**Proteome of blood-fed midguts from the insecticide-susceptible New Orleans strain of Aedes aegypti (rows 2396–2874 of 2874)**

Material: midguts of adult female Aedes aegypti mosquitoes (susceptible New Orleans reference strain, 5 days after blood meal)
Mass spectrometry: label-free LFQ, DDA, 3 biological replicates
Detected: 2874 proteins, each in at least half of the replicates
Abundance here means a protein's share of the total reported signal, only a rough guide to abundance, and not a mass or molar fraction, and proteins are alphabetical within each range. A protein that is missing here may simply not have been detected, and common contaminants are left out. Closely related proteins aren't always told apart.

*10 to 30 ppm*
110677240 – U5 small nuclear ribonucleoprotein 40 kDa protein
110678950 – Uncharacterized protein
5563791 – Nucleolar protein 16
5564791 – Large ribosomal subunit protein uL14m
5565337 – DNA-directed RNA polymerases I, II, and III subunit RPABC5
5565367 – Very long-chain specific acyl-CoA dehydrogenase, mitochondrial
5566473 – ER membrane protein complex subunit 6
5566526 – AAA ATPase
5566566 – Uncharacterized protein
5566760 – chitin synthase
5567390 – DUF4097 domain-containing protein
5567489 – Uncharacterized protein
5567835 – AP complex subunit sigma
5568068 – Uncharacterized protein
5568555 – Uncharacterized protein
5568730 – FGGY carbohydrate kinase domain-containing protein
5568987 – Ribosomal RNA-processing protein 14/surfeit locus protein 6 C-terminal domain-containing protein
5570667 – Adenosine 5'-monophosphoramidase HINT3
5570876 – Uncharacterized protein
5571697 – Uncharacterized protein
5571906 – Uncharacterized protein
5571931 – Eukaryotic translation initiation factor 2D
5575283 – Uncharacterized protein
5575714 – DET1- and DDB1-associated protein 1
5577491 – Uncharacterized protein
5577919 – Uncharacterized protein
5577990 – DNA-directed RNA polymerase II subunit RPB7
5578445 – U6 snRNA-associated Sm-like protein LSm1
5578594 – Large ribosomal subunit protein mL54
5579053 – Ubiquitin thioesterase OTU
5579632 – SH3 domain-containing protein
5580066 – NFU1 iron-sulfur cluster scaffold homolog, mitochondrial
AAEL006488 – AAEL006488-PA
AAEL008463 – RNA helicase
AAEL011273 – Uridine kinase
AAEL012158 – WD repeat-containing protein 48 homolog
AAEL015320 – AAEL015320-PA
AaeL_AAEL000050 – AAEL000050-PA
AaeL_AAEL000422 – U3 small nucleolar RNA-associated protein 15 homolog
AaeL_AAEL000693 – Serine/threonine-protein kinase TOR
AaeL_AAEL000708 – KRR1 small subunit processome component
AaeL_AAEL001004 – AAEL001004-PA
AaeL_AAEL001046 – AAEL001046-PA
AaeL_AAEL001252 – AAEL001252-PA
AaeL_AAEL001586 – UDP-glucuronosyltransferase
AaeL_AAEL002090 – AAEL002090-PA
AaeL_AAEL002203 – AAEL002203-PA
AaeL_AAEL002324 – Vacuolar protein sorting-associated protein 28 homolog
AaeL_AAEL002471 – Tyrosine-protein kinase
AaeL_AAEL002475 – AAEL002475-PA
AaeL_AAEL002784 – Zinc finger protein ZPR1
AaeL_AAEL002860 – Mitochondrial pyruvate carrier
AaeL_AAEL003056 – AAEL003056-PA
AaeL_AAEL003430 – Regulator of microtubule dynamics protein 1
AaeL_AAEL003831 – Fatty acid 2-hydroxylase
AaeL_AAEL003908 – Nuclear pore complex protein
AaeL_AAEL004393 – AAEL004393-PA
AaeL_AAEL004407 – AAEL004407-PA
AaeL_AAEL004474 – Ribosomal protein S6 kinase
AaeL_AAEL004886 – AAEL004886-PA
AaeL_AAEL005520 – AAEL005520-PA
AaeL_AAEL005763 – Alpha-mannosidase
AaeL_AAEL005851 – Ribosomal RNA-processing protein 42
AaeL_AAEL005904 – AAEL005904-PA
AaeL_AAEL006129 – Deoxyhypusine hydroxylase
AaeL_AAEL006380 – Sphingomyelin phosphodiesterase
AaeL_AAEL006381 – Sphingomyelin phosphodiesterase
AaeL_AAEL006514 – AAEL006514-PA
AaeL_AAEL006868 – Protein-serine/threonine kinase
AaeL_AAEL006929 – Cullin-2
AaeL_AAEL006956 – Transcription elongation factor SPT6
AaeL_AAEL007080 – AAEL007080-PA
AaeL_AAEL007228 – Cysteine protease
AaeL_AAEL007351 – Proteasome assembly chaperone 1
AaeL_AAEL007387 – Ecdysteroid-phosphate phosphatase
AaeL_AAEL007547 – Chloride channel protein
AaeL_AAEL007572 – Coiled-coil domain-containing protein 93
AaeL_AAEL007610 – AAEL007610-PA
AaeL_AAEL007704 – AAEL007704-PA
AaeL_AAEL008841 – Acyl-coenzyme A oxidase
AaeL_AAEL009061 – AAEL009061-PA
AaeL_AAEL009576 – AAEL009576-PA
AaeL_AAEL009608 – Small ribosomal subunit protein bS16m
AaeL_AAEL010371 – AAEL010371-PA
AaeL_AAEL010378 – NAD(+) ADP-ribosyltransferase
AaeL_AAEL010572 – Ragulator complex protein LAMTOR2 homolog
AaeL_AAEL010677 – AAEL010677-PA
AaeL_AAEL010829 – type I protein arginine methyltransferase
AaeL_AAEL010841 – AAEL010841-PA
AaeL_AAEL011059 – 26S proteasome non-ATPase regulatory subunit 5
AaeL_AAEL012456 – AAEL012456-PA
AaeL_AAEL012561 – AAEL012561-PA
AaeL_AAEL012812 – AAEL012812-PA
AaeL_AAEL013061 – U6 snRNA-associated Sm-like protein LSm7
AaeL_AAEL013630 – AAEL013630-PA
AaeL_AAEL013823 – calcium/calmodulin-dependent protein kinase
AaeL_AAEL013867 – AAEL013867-PA
AaeL_AAEL014051 – AAEL014051-PA
AaeL_AAEL014195 – AAEL014195-PA
AaeL_AAEL014246 – AAEL014246-PA
AaeL_AAEL015099 – AAEL015099-PA
AaeL_AAEL015275 – Mitochondrial import inner membrane translocase subunit Tim21
AaeL_AAEL017562 – AAEL017562-PA
Cbp80 – Nuclear cap-binding protein subunit 1
CLIPB29 – AAEL006674-PA
CTL16 – C-type lectin 16
CYP329B1 – AAEL003763-PA
CYP6AK1 – AAEL004941-PA
GSTe2 – glutathione transferase
SRPN11 – AAEL003686-PA

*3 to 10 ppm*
110680508 – Pre-mRNA processing factor 4 (PRP4)-like domain-containing protein
23687646 – P-type domain-containing protein
23687791 – Vesicle transport through interaction with t-SNAREs homolog 1A
23687965 – Small EDRK-rich factor-like N-terminal domain-containing protein
5563708 – Trafficking protein particle complex subunit 6B
5563838 – U6 snRNA-associated Sm-like protein LSm5
5563890 – Uncharacterized protein
5564027 – Uncharacterized protein
5564503 – Endoplasmic reticulum junction formation protein lunapark
5564605 – SKI-interacting protein SKIP SNW domain-containing protein
5564618 – Protein-glucosylgalactosylhydroxylysine glucosidase
5564786 – Ubiquitin-like domain-containing protein
5564792 – RNA helicase
5565095 – EF-hand domain-containing protein
5565120 – Nuclear pore complex protein Nup214
5565221 – Glycolipid transfer protein domain-containing protein
5565249 – TBC1 domain family member 23
5565594 – Protein farnesyltransferase subunit beta
5565683 – SYO1-like TPR repeats domain-containing protein
5565755 – RNA helicase
5565832 – Uncharacterized protein
5566133 – Conserved oligomeric Golgi complex subunit 5
5566233 – Uncharacterized protein
5566287 – Uncharacterized protein
5566804 – EF-hand domain-containing protein
5566966 – Uncharacterized protein
5567305 – Uncharacterized protein
5567342 – EF-hand domain-containing protein
5567518 – Uncharacterized protein
5567538 – isopentenyl-diphosphate Delta-isomerase
5567698 – Major facilitator superfamily (MFS) profile domain-containing protein
5567853 – PX domain-containing protein kinase-like protein
5567887 – Sulfotransferase domain-containing protein
5567961 – Programmed cell death protein 10 dimerisation domain-containing protein
5568111 – WD40-repeat protein
5568119 – Uncharacterized protein
5568149 – Thiamin pyrophosphokinase thiamin-binding domain-containing protein
5568219 – DNA-directed RNA polymerase II subunit RPB4
5568404 – Uncharacterized protein
5568552 – Uncharacterized protein
5568989 – Lipid scramblase CLPTM1L
5569043 – K Homology domain-containing protein
5569056 – Uncharacterized protein
5569211 – ABC1 atypical kinase-like domain-containing protein
5569215 – Uncharacterized protein
5569279 – Uncharacterized protein
5569534 – Reticulocalbin-3
5569643 – Protein BUD31 homolog
5569649 – Uncharacterized protein
5569673 – CSN8/PSMD8/EIF3K domain-containing protein
5569796 – ATP-dependent RNA helicase DDX42
5569850 – Uncharacterized protein
5569985 – SAM domain-containing protein
5570062 – Uncharacterized protein
5570779 – Uncharacterized protein
5570882 – Uncharacterized protein
5570951 – Phosphatidic acid phosphatase type 2/haloperoxidase domain-containing protein
5570968 – Uncharacterized protein
5571005 – Cns1/TTC4 wheel domain-containing protein
5571008 – ATP-dependent RNA helicase
5571059 – Uncharacterized protein
5571228 – Uncharacterized protein
5571258 – Uncharacterized protein
5571677 – Major facilitator superfamily (MFS) profile domain-containing protein
5572030 – PCI domain-containing protein 2 homolog
5572053 – NTF2-related export protein
5572288 – Uncharacterized protein
5572430 – Geranylgeranyl transferase type-1 subunit beta
5572431 – Uncharacterized protein
5572464 – Uncharacterized protein
5572919 – Uncharacterized protein
5572921 – Conserved oligomeric Golgi complex subunit 4
5573291 – CTD nuclear envelope phosphatase 1 homolog
5573377 – Uncharacterized protein
5573512 – Vacuolar protein sorting-associated protein 16 homolog
5573583 – Ig-like domain-containing protein
5573763 – Uncharacterized protein
5573934 – eEF1A lysine and N-terminal methyltransferase homolog
5574156 – Uncharacterized protein
5574353 – Uncharacterized protein
5574363 – 5'-deoxynucleotidase HDDC2
5574507 – Uncharacterized protein
5574541 – Uncharacterized protein
5574616 – Pre-mRNA-splicing factor RBM22
5574674 – Uncharacterized protein
5574814 – Endophilin-A
5574872 – Hypothetical conserved protein
5574874 – Uncharacterized protein
5575329 – Phenoloxidase-activating factor 2
5575751 – Uncharacterized protein
5575996 – peptidyl-tRNA hydrolase
5576222 – Trafficking protein particle complex subunit 5
5576707 – Uncharacterized protein
5576748 – Phospholipid/glycerol acyltransferase domain-containing protein
5576896 – 60S ribosomal export protein NMD3
5577089 – Uncharacterized protein
5577097 – Nuclear pore complex protein Nup85
5577098 – Uncharacterized protein
5577456 – Uncharacterized protein
5577716 – Uncharacterized protein
5577997 – C2H2-type domain-containing protein
5578155 – Ribosome biogenesis protein NSA2 homolog
5578455 – Uncharacterized protein
5578457 – Beta-catenin-like protein 1 N-terminal domain-containing protein
5578590 – Uncharacterized protein
5578758 – Uncharacterized protein
5578763 – 39S ribosomal protein L13, mitochondrial
5579466 – non-specific serine/threonine protein kinase
5579656 – Uncharacterized protein
5579978 – t-SNARE coiled-coil homology domain-containing protein
5580162 – Uncharacterized protein
5580326 – Tudor domain-containing protein
AAEL000469 – AAEL000469-PA
AAEL001467 – AAEL001467-PA
AAEL001518 – AAEL001518-PA
AAEL001837 – AAEL001837-PA
AAEL001848 – AAEL001848-PA
AAEL001853 – Mitochondrial Rho GTPase
AAEL002056 – Cytoplasmic tRNA 2-thiolation protein 2
AAEL002594 – AAEL002594-PA
AAEL003600 – Salivary protein SG34
AAEL004431 – Phosphoinositide phospholipase C
AAEL004708 – AAEL004708-PA
AAEL005112 – Carboxylic ester hydrolase
AAEL005436 – AAEL005436-PA
AAEL006586 – AAEL006586-PA
AAEL006725 – AAEL006725-PA
AAEL007308 – Mannosyltransferase
AAEL008947 – AAEL008947-PA
AAEL009145 – AAEL009145-PA
AAEL010405 – Alkylglycerone-phosphate synthase
AAEL010833 – AAEL010833-PA
AAEL010968 – Queuine tRNA-ribosyltransferase accessory subunit 2
AAEL011360 – Glutamyl-tRNA(Gln) amidotransferase subunit C, mitochondrial
AAEL012105 – Zinc finger protein-like 1 homolog
AAEL012257 – AAEL012257-PA
AAEL013342 – AAEL013342-PA
AAEL013396 – Defective in cullin neddylation protein
AAEL013965 – AAEL013965-PA
AAEL014093 – AAEL014093-PA
AAEL015238 – UPF0729 protein AAEL015238
AAEL801225_b – AAEL006291-PA
AAEL801238 – AAEL001725-PA
AaeL_AAEL000013 – peptidylprolyl isomerase
AaeL_AAEL000101 – Luciferin 4-monooxygenase
AaeL_AAEL000198 – AAEL000198-PA
AaeL_AAEL000248 – GTP-binding protein 1
AaeL_AAEL000408 – AAEL000408-PA
AaeL_AAEL000445 – AAEL000445-PA
AaeL_AAEL000579 – AAEL000579-PA
AaeL_AAEL000730 – E3 ubiquitin protein ligase
AaeL_AAEL000824 – AAEL000824-PA
AaeL_AAEL000832 – Cleavage and polyadenylation specificity factor subunit 1
AaeL_AAEL000861 – AAEL000861-PA
AaeL_AAEL000952 – AAEL000952-PA
AaeL_AAEL000993 – AAEL000993-PA
AaeL_AAEL001006 – AAEL001006-PA
AaeL_AAEL001029 – AAEL001029-PA
AaeL_AAEL001039 – Metaxin
AaeL_AAEL001187 – AAEL001187-PA
AaeL_AAEL001250 – AAEL001250-PA
AaeL_AAEL001339 – RNA polymerase II-associated factor 1 homolog
AaeL_AAEL001409 – AAEL001409-PA
AaeL_AAEL001431 – AAEL001431-PA
AaeL_AAEL001473 – AAEL001473-PA
AaeL_AAEL001507 – AAEL001507-PA
AaeL_AAEL001525 – AAEL001525-PA
AaeL_AAEL001541 – Conserved oligomeric Golgi complex subunit 6
AaeL_AAEL001779 – AAEL001779-PA
AaeL_AAEL001913 – Integral membrane protein 2
AaeL_AAEL002113 – 3-oxoacyl-[acyl-carrier-protein] synthase
AaeL_AAEL002125 – AAEL002125-PA
AaeL_AAEL002166 – AAEL002166-PA
AaeL_AAEL002286 – Autophagy protein 5
AaeL_AAEL002455 – Nuclear pore complex protein Nup153
AaeL_AAEL002705 – Oxidation resistance protein 1
AaeL_AAEL002823 – AAEL002823-PA
AaeL_AAEL002834 – inositol-3-phosphate synthase
AaeL_AAEL002918 – AAEL002918-PA
AaeL_AAEL003083 – phosphatidylinositol-3,5-bisphosphate 3-phosphatase
AaeL_AAEL003143 – AAEL003143-PA
AaeL_AAEL003170 – AAEL003170-PA
AaeL_AAEL003174 – Probable RNA-binding protein EIF1AD
AaeL_AAEL003215
AaeL_AAEL003228 – AAEL003228-PA
AaeL_AAEL003267 – AAEL003267-PA
AaeL_AAEL003302 – L antigen family member 3
AaeL_AAEL003466 – Cullin-4A
AaeL_AAEL003718 – AAEL003718-PA
AaeL_AAEL003959 – AAEL003959-PA
AaeL_AAEL003990 – AAEL003990-PB
AaeL_AAEL004075 – AAEL004075-PA
AaeL_AAEL004087 – AAEL004087-PA
AaeL_AAEL004100 – AAEL004100-PA
AaeL_AAEL004125 – AAEL004125-PA
AaeL_AAEL004235 – Kinesin-like protein
AaeL_AAEL004838 – MOG interacting and ectopic P-granules protein 1
AaeL_AAEL005146 – Large ribosomal subunit protein mL64
AaeL_AAEL005211 – AAEL005211-PA
AaeL_AAEL005263 – U3 small nucleolar ribonucleoprotein protein IMP3
AaeL_AAEL005271 – AAEL005271-PA
AaeL_AAEL005284 – protein-tyrosine-phosphatase
AaeL_AAEL005319 – Titin
AaeL_AAEL005367 – phosphatidylinositol-3,5-bisphosphate 3-phosphatase
AaeL_AAEL005493 – Septin
AaeL_AAEL005686 – Menin
AaeL_AAEL005861 – Sortilin-related receptor
AaeL_AAEL005867 – AAEL005867-PA
AaeL_AAEL006025 – AAEL006025-PA
AaeL_AAEL006068 – AAEL006068-PA
AaeL_AAEL006133 – Tubulin-specific chaperone A
AaeL_AAEL006240 – Purple acid phosphatase
AaeL_AAEL006370 – AAEL006370-PA
AaeL_AAEL006371 – AAEL006371-PA
AaeL_AAEL006507 – RNA methyltransferase
AaeL_AAEL006538
AaeL_AAEL006554 – AAEL006554-PA
AaeL_AAEL006644 – AAEL006644-PA
AaeL_AAEL006651 – Protein detached
AaeL_AAEL006691 – AAEL006691-PA
AaeL_AAEL006792 – AAEL006792-PA
AaeL_AAEL006822 – AAEL006822-PA
AaeL_AAEL007238 – AAEL007238-PA
AaeL_AAEL007298 – Fatty acyl-CoA reductase
AaeL_AAEL007307 – Conserved oligomeric Golgi complex subunit 7
AaeL_AAEL007315 – AAEL007315-PA
AaeL_AAEL007354 – tRNA pseudouridine synthase
AaeL_AAEL007367 – Succinate dehydrogenase assembly factor 3
AaeL_AAEL007406 – Elongator complex protein 5
AaeL_AAEL007532 – Vesicle transport protein USE1
AaeL_AAEL007560 – Glycoprotein-N-acetylgalactosamine 3-beta-galactosyltransferase 1
AaeL_AAEL007631 – AAEL007631-PA
AaeL_AAEL007635 – Protein TEX261
AaeL_AAEL007651 – Phosphorylase b kinase regulatory subunit
AaeL_AAEL007750 – AAEL007750-PA
AaeL_AAEL007753 – AAEL007753-PA
AaeL_AAEL007817 – AAEL007817-PA
AaeL_AAEL008223 – Trafficking protein particle complex subunit 2-like protein
AaeL_AAEL008250 – Adipose-secreted signaling protein
AaeL_AAEL008305 – AAEL008305-PA
AaeL_AAEL008422 – AAEL008422-PA
AaeL_AAEL008607 – CD109 antigen
AaeL_AAEL008886 – AAEL008886-PA
AaeL_AAEL008936 – AAEL008936-PA
AaeL_AAEL008941 – tRNA (guanine(9)-N(1))-methyltransferase
AaeL_AAEL008954 – N-terminal kinase-like protein
AaeL_AAEL009049 – AAEL009049-PA
AaeL_AAEL009089 – Ubiquitin-like protein ATG12
AaeL_AAEL009179 – AAEL009179-PA
AaeL_AAEL009246 – Cytosolic beta-glucosidase
AaeL_AAEL009278 – Mitochondrial pyruvate carrier
AaeL_AAEL009285 – RNA helicase
AaeL_AAEL009346 – AAEL009346-PA
AaeL_AAEL009392 – AAEL009392-PA
AaeL_AAEL009400 – poly(A)-specific ribonuclease
AaeL_AAEL009406 – N(4)-(beta-N-acetylglucosaminyl)-L-asparaginase
AaeL_AAEL009477 – AAEL009477-PB
AaeL_AAEL009536 – AAEL009536-PA
AaeL_AAEL009629 – AAEL009629-PA
AaeL_AAEL009857 – AAEL009857-PA
AaeL_AAEL009862 – AAEL009862-PA
AaeL_AAEL009863 – AAEL009863-PA
AaeL_AAEL009928 – Leucine-rich repeat protein soc-2 homolog
AaeL_AAEL009934 – AAEL009934-PA
AaeL_AAEL010002 – AAEL010002-PA
AaeL_AAEL010177 – AAEL010177-PA
AaeL_AAEL010198 – AAEL010198-PA
AaeL_AAEL010245 – AAEL010245-PB
AaeL_AAEL010247 – AAEL010247-PB
AaeL_AAEL010300 – AAEL010300-PA
AaeL_AAEL010363
AaeL_AAEL010387 – Pre-mRNA-processing factor 6
AaeL_AAEL010486 – Thioredoxin domain-containing protein 9
AaeL_AAEL010563 – Tyrosine--tRNA ligase
AaeL_AAEL010693 – RNA helicase
AaeL_AAEL010834 – AAEL010834-PA
AaeL_AAEL011061 – AAEL011061-PA
AaeL_AAEL011063 – AAEL011063-PA
AaeL_AAEL011076 – Reticulocalbin-3
AaeL_AAEL011245 – deoxyhypusine synthase
AaeL_AAEL011267 – AAEL011267-PA
AaeL_AAEL011342 – Palmitoyltransferase
AaeL_AAEL011421 – Multiple inositol polyphosphate phosphatase 1
AaeL_AAEL011588 – AAEL011588-PA
AaeL_AAEL011630 – AAEL011630-PA
AaeL_AAEL011673 – AAEL011673-PA
AaeL_AAEL011719 – AAEL011719-PA
AaeL_AAEL011731 – Insulin-degrading enzyme
AaeL_AAEL012147 – AAEL012147-PA
AaeL_AAEL012157 – AAEL012157-PA
AaeL_AAEL012167 – protein-synthesizing GTPase
AaeL_AAEL012235 – Ribosome biogenesis protein NOP53
AaeL_AAEL012237 – Protein max
AaeL_AAEL012252 – E3 ubiquitin-protein ligase KCMF1
AaeL_AAEL012347 – AAEL012347-PA
AaeL_AAEL012354 – AAEL012354-PA
AaeL_AAEL012475 – AAEL012475-PB
AaeL_AAEL012519 – Wiskott-Aldrich syndrome protein family member
AaeL_AAEL012568 – AAEL012568-PA
AaeL_AAEL012594 – AAEL012594-PA
AaeL_AAEL012685 – AAEL012685-PA
AaeL_AAEL012890 – AAEL012890-PA
AaeL_AAEL013017 – Guanine nucleotide-binding protein-like 1
AaeL_AAEL013150 – Methionine aminopeptidase
AaeL_AAEL013309 – Copper transport protein
AaeL_AAEL013600 – AAEL013600-PA
AaeL_AAEL013889 – AAEL013889-PA
AaeL_AAEL014331 – AAEL014331-PA
AaeL_AAEL014737 – Sulfhydryl oxidase
AaeL_AAEL014746 – protein O-GlcNAc transferase
AaeL_AAEL015386 – Venom dipeptidyl peptidase 4
AaeL_AAEL015411 – Glutamine-dependent NAD(+) synthetase
AaeL_AAEL015598 – AAEL015598-PA
AaeL_AAEL016987 – AAEL016987-PA
AaeL_AAEL017338 – Mitogen-activated protein kinase kinase kinase kinase
APY – Apyrase
CACT – AAEL000709-PB
CASPS7 – AAEL012143-PA
ck – Myosin-VIIa
CYP6M11 – AAEL009127-PA
CYP9J26 – AAEL014609-PA
e(y)2 – Enhancer of yellow 2 transcription factor
GPRMTH7 – AAEL000811-PA
GSTT2 – glutathione transferase
IAP6 – Dual E2 ubiquitin-conjugating enzyme/E3 ubiquitin-protein ligase BIRC6
PCNA – Proliferating cell nuclear antigen
Pym – Partner of Y14 and mago
SGP5C9 – Putative 11.6 kDa secreted salivary peptide
SRPN2 – AAEL005673-PA
SRPN23 – AAEL002704-PB

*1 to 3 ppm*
5565617 – Strictosidine synthase conserved region domain-containing protein
5565995 – Multiple inositol polyphosphate phosphatase 1
5566217 – Methionyl-tRNA formyltransferase, mitochondrial
5567679 – DDE Tnp4 domain-containing protein
5569083 – Putative inorganic phosphate cotransporter
5570514 – Poly(A)-specific ribonuclease RNA-binding domain-containing protein
5570788 – Serine/threonine-protein kinase PRP4 homolog
5571738 – MTOR-associated protein MEAK7
5572477 – Uncharacterized protein
5576260 – Phospholipid/glycerol acyltransferase domain-containing protein
5576661 – CHK kinase-like domain-containing protein
AAEL007636 – AAEL007636-PA
AAEL008557 – AAEL008557-PA
AAEL012054 – Sulfhydryl oxidase
AAEL013012 – AAEL013012-PA
AAEL014992 – AAEL014992-PA
AaeL_AAEL000434 – ATP-binding cassette sub-family B member 10, mitochondrial
AaeL_AAEL000842 – Dipeptidase
AaeL_AAEL002487 – PA26-T3 nuclear protein-like protein
AaeL_AAEL003837 – AAEL003837-PA
AaeL_AAEL004216 – AAEL004216-PA
AaeL_AAEL004942 – AAEL004942-PA
AaeL_AAEL004972 – AAEL004972-PA
AaeL_AAEL005472 – AAEL005472-PA
AaeL_AAEL005510 – AAEL005510-PA
AaeL_AAEL005813 – AAEL005813-PA
AaeL_AAEL005985 – Autophagy-related protein 13
AaeL_AAEL006126 – AAEL006126-PA
AaeL_AAEL006320 – protein-tyrosine-phosphatase
AaeL_AAEL006450 – Protein YIPF
AaeL_AAEL006910 – Ubiquitin conjugation factor E4 B
AaeL_AAEL008579 – AAEL008579-PA
AaeL_AAEL010796 – AAEL010796-PA
AaeL_AAEL011326 – AAEL011326-PA
AaeL_AAEL012437 – AAEL012437-PB
AaeL_AAEL013134 – DNA-directed RNA polymerase subunit
AaeL_AAEL013896 – Mothers against decapentaplegic homolog
AaeL_AAEL014958 – AAEL014958-PA
IKK2 – AAEL012510-PA